# GLYMA_01G239500, Alpha/beta hydrolase fold-3 domain-containing protein, Glycine max

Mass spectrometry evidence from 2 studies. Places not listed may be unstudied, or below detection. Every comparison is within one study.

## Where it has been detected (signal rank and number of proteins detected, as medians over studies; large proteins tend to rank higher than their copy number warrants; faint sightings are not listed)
tofu  no. 490 of 1300 (1 study)
miso (microbial community with Glycine max)  no. 510 of 1200 (1 study)
tempeh (microbial community with Glycine max)  no. 590 of 1100 (1 study)
leaf  no. 4600 of 7200 (1 study)